Yersinia pestis rplU (Large ribosomal subunit protein bL21)

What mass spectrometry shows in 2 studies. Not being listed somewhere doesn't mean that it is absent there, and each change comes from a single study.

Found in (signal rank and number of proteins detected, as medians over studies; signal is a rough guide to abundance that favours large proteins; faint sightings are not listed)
cultured cells [#98 of 1600 (1 study)]
flea proventriculus (Yersinia pestis with Xenopsylla cheopis) [#410 of 1300 (1 study)]

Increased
hdfR deletion vs wild type, grown at 37 °C [Yersinia pestis KIM10+ grown in LB broth at 37 °C to mid-exponential phase]: 1.9× (n=5)